**Zinc finger protein 593 (ZNF593), Homo sapiens (entries 1 to 151 of 303)**

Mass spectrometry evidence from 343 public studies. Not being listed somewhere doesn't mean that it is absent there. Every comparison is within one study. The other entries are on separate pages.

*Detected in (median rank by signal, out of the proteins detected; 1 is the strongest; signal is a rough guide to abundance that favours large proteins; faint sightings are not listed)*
- NT2-D1 cells — #860 of 5000 (1 study)
- VL-17A cells — #1300 of 6100 (1 study)
- SK-BR-3 cells — #1300 of 4500 (2 studies, 920 to 1700)
- colon cancer cells — #1600 of 6100 (1 study)
- OCI-AML3 cells — #1500 of 4100 (1 study)
- MFM223 and MDA-MB-231 cells — #2200 of 6900 (1 study)
- BLM cells — #2300 of 7700 (1 study)
- 1321N1 cells — #2900 of 11000 (1 study)
- EA.hy926 cells — #2500 of 7900 (2 studies, 420 to 4600)
- MD55A3 cells — #2600 of 7700 (1 study)
- MIA PaCa-2 cells — #2300 of 6100 (5 studies, 1400 to 3900)
- BeWo b30 cells — #1900 of 4000 (1 study)
- CD4+ T cells — #2700 of 7700 (1 study)
- SK-MEL-147 cells — #2700 of 8000 (1 study)
- RD cells (Homo sapiens with Enterovirus A71) — #1600 of 2600 (1 study)
- EBC-1 cells — #2200 of 5000 (2 studies, 1800 to 2700)
- T-REx-293 cells — #3000 of 8900 (1 study)
- HEK293T cells — #2700 of 7100 (12 studies, middle half 2100 to 3500)
- KM12C cells — #2600 of 6800 (1 study)
- prostate cancer cells — #3200 of 9600 (1 study)
- HD-MB03 cells — #2200 of 4300 (2 studies, 1500 to 2800)
- OVCAR-3 cells — #3100 of 8700 (2 studies, 2800 to 3300)
- Panc-1 cells — #2700 of 6600 (5 studies, 2100 to 4100)
- KM12 cells — #2700 of 6700 (1 study)
- AC16 cells (Homo sapiens with Severe acute respiratory syndrome coronavirus 2) — #2200 of 4400 (1 study)
- A1847 cells — #2200 of 4400 (1 study)
- SW620 cells — #2800 of 7000 (2 studies, 2300 to 3400)
- JSQ-3 cells — #1900 of 3300 (1 study)
- SK-MEL-2 cells — #2700 of 6600 (1 study)
- dermal fibroblasts — #2600 of 5800 (3 studies, 2400 to 3600)
- A431 cells — #3000 of 8000 (2 studies, 2400 to 3700)
- T cells — #2200 of 4200 (2 studies, 1400 to 3000)
- HCT116 cells — #2600 of 5900 (12 studies, middle half 2300 to 3300)
- MCF7 cells — #2900 of 7200 (11 studies, middle half 2800 to 3800)
- lymphoma cell lines — #3400 of 9100 (1 study)
- HL-60 cells — #2600 of 5600 (2 studies, 1900 to 3400)
- induced pluripotent stem cells — #3100 of 7900 (11 studies, middle half 2000 to 4100)
- AMO-1 cells — #2600 of 5300 (1 study)
- MCF10A cells — #3000 of 7300 (4 studies, 1900 to 4600)
- PEO1 cells — #2800 of 6300 (1 study)
- fibroblasts — #2800 of 6200 (2 studies, 2700 to 2900)
- Huh7 cells (Homo sapiens with Severe acute respiratory syndrome coronavirus 2) — #3100 of 7600 (1 study)
- NCI-H1975 cells — #3200 of 7900 (1 study)
- iPSC-derived cardiomyocytes — #3800 of 11000 (1 study)
- SQ20B cells — #2000 of 3200 (1 study)
- HMC3 cells — #3200 of 8100 (2 studies, 3000 to 3400)
- K562 cells — #3100 of 7500 (7 studies, 1200 to 5300)
- iPSC-derived neurons — #3000 of 6900 (3 studies, 2900 to 4000)
- 293T cells — #3200 of 7600 (1 study)
- neural progenitor cells — #3100 of 7500 (2 studies, 2800 to 3500)
- 293T cells (Homo sapiens with Severe acute respiratory syndrome coronavirus 2) — #3200 of 7600 (1 study)
- HEK293 cells — #3100 of 7100 (27 studies, middle half 2400 to 4200)
- imBMEP-A cells — #2200 of 3500 (1 study)
- Hs 578T cells — #2700 of 5500 (1 study)
- LPS141 cells — #3100 of 6600 (1 study)
- BE(2)-C cells — #3300 of 7400 (1 study)
- QBI-293 cells — #3200 of 7000 (1 study)
- Flp-In 293 cells — #3400 of 7700 (1 study)
- HepG2 cells — #3400 of 7800 (10 studies, middle half 3200 to 3700)
- T47D cells — #3000 of 5900 (1 study)
- Huh7 cells — #3400 of 7600 (7 studies, 2400 to 5100)
- embryonic stem cells — #3300 of 7200 (5 studies, 2600 to 5500)
- mobilized peripheral blood CD34+ cells — #3600 of 8300 (1 study)
- SW480 cells — #3200 of 6700 (6 studies, 2400 to 4800)
- EGI-1 cells — #3000 of 5800 (1 study)
- MEG-01 cells — #3400 of 7300 (2 studies, 2800 to 3900)
- intestinal organoid monolayers — #3200 of 6300 (1 study)
- MV4-11 cells — #3400 of 6900 (2 studies, 2000 to 4800)
- SeAx cells — #2400 of 3500 (1 study)
- MDA-MB-231 cells — #3200 of 5900 (10 studies, middle half 2900 to 4000)
- hematopoietic stem cells — #2400 of 3500 (1 study)
- RKO cells — #3300 of 6300 (4 studies, 1400 to 4600)
- A2780 cells — #3600 of 7600 (2 studies, 3500 to 3700)
- leukemic stem/progenitor cells — #3700 of 7800 (1 study)
- A375 cells — #3300 of 6200 (8 studies, middle half 2800 to 3700)
- KMS-34 cells — #2900 of 4700 (1 study)
- SK-MEL-239 cells — #2900 of 4700 (1 study)
- embryoid bodies — #4100 of 9500 (1 study)
- SK-OV-3 cells — #2800 of 4400 (2 studies, 2400 to 3100)
- ChiPS4 cells — #2600 of 3900 (1 study)
- trophectoderm-like cells — #3900 of 8600 (1 study)
- NCI-H2030 cells — #3300 of 6200 (1 study)
- lentoid bodies — #4000 of 8700 (1 study)
- pancreatic cancer cells — #3600 of 7000 (2 studies, 2100 to 5000)
- KM12SM cells — #3500 of 6700 (1 study)
- U2OS cells — #3700 of 7600 (5 studies, 1900 to 5200)
- cancer cell lines — #3700 of 7300 (1 study)
- intestinal organoid monolayers (Homo sapiens with microbial community) — #3400 of 6300 (1 study)
- SK-N-BE(2) cells — #3400 of 6000 (1 study)
- SUM159PT cells — #3600 of 6800 (2 studies, 2500 to 4600)
- KBM-7 cells — #3800 of 7500 (1 study)
- DLD-1 cells — #4100 of 8900 (3 studies, 3000 to 4400)
- K029A cells — #3600 of 6600 (1 study)
- RPMI-8226 cells — #3500 of 6200 (2 studies, 2400 to 4600)
- HUVEC-CS cells — #3400 of 5900 (1 study)
- MM.1S cells — #3700 of 6900 (4 studies, 2000 to 5100)
- OV231 cells — #3800 of 7200 (1 study)
- breast tumor — #3100 of 4700 (2 studies, 3000 to 3200)
- Jurkat cells — #4000 of 7900 (4 studies, 3900 to 4200)
- hESC-derived organoids — #3900 of 7200 (1 study)
- HAP1 cells — #4000 of 7400 (6 studies, 2700 to 4700)
- gastric cancer cell lines — #4000 of 7500 (1 study)
- A375R cells — #3500 of 5600 (1 study)
- pericytes (Homo sapiens with Severe acute respiratory syndrome coronavirus 2) — #3800 of 6500 (1 study)
- JHOC-5 cells — #3900 of 6900 (2 studies, 3500 to 4200)
- OVCAR-8 cells — #3700 of 6300 (2 studies, 3600 to 3900)
- neural stem cells — #4300 of 8400 (2 studies, 4200 to 4400)
- LM2 cells — #4000 of 7400 (1 study)
- HEL cells — #3500 of 5500 (1 study)
- IGROV1 cells — #3400 of 5200 (1 study)
- KCNR cells — #4400 of 8700 (1 study)
- glioma stem cells — #4400 of 8500 (2 studies, 4200 to 4500)
- Huh7 cells (Homo sapiens with SARS coronavirus) — #3900 of 6500 (1 study)
- AC16 cells — #3900 of 6500 (2 studies, 3400 to 4300)
- OVSAHO cells — #3400 of 5000 (1 study)
- PSN1 cells — #4500 of 8900 (1 study)
- Ramos cells — #3600 of 5500 (2 studies, 2700 to 4400)
- skin organoid epidermis — #4100 of 7100 (1 study)
- LNCaP cells — #4200 of 7700 (2 studies, 4000 to 4500)
- PC-3 cells — #4200 of 7600 (3 studies, 560 to 4800)
- SK-MEL-28 cells — #5000 of 11000 (1 study)
- colon organoids — #4000 of 6800 (1 study)
- GAMG cells — #4200 of 7400 (1 study)
- SU.86.86 cells — #4400 of 7900 (1 study)
- pericytes (Homo sapiens with Human immunodeficiency virus 1 with Severe acute respiratory syndrome coronavirus 2) — #4000 of 6500 (1 study)
- LS1034 cells — #4400 of 7900 (1 study)
- TEX cells — #4100 of 6800 (1 study)
- T24 cells — #4400 of 7700 (2 studies, 4000 to 4800)
- A549-ACE2 cells — #3600 of 5100 (1 study)
- CD8+ CAR-T cells — #4000 of 6400 (1 study)
- induced neurons — #4200 of 6900 (2 studies, 3600 to 4700)
- PLB-985 cells — #3900 of 5900 (1 study)
- HaCaT cells — #4600 of 8400 (3 studies, 4600 to 5900)
- SH-SY5Y cells — #4600 of 8400 (7 studies, 4100 to 5900)
- A549 cells (Homo sapiens with Influenza A virus) — #4700 of 8600 (3 studies, 3600 to 5100)
- OPM-2 cells — #4600 of 8100 (1 study)
- A549 cells — #4500 of 7900 (9 studies, middle half 4100 to 5000)
- OE33 cells — #3800 of 5500 (1 study)
- HMy2.C1R cells — #4500 of 7700 (1 study)
- cultured breast cell line — #4300 of 6900 (1 study)
- RS4;11 cells — #3900 of 5800 (1 study)
- iPSC-derived midbrain progenitor cells — #4200 of 6700 (1 study)
- ovarian tumor — #4400 of 7300 (1 study)
- SW1990 cells — #4300 of 7000 (1 study)
- KYSE-270 cells — #4700 of 8300 (1 study)
- 22Rv1 cells — #4000 of 6000 (3 studies, 2300 to 5000)
- glioblastoma cells — #4500 of 7200 (1 study)
- KG-1 cells — #4100 of 6000 (1 study)
- HT-1080 cells — #4800 of 8200 (3 studies, 3500 to 5800)
- BT-474 cells — #4700 of 8000 (2 studies, 4000 to 5500)
- SEM cells — #4800 of 8100 (1 study)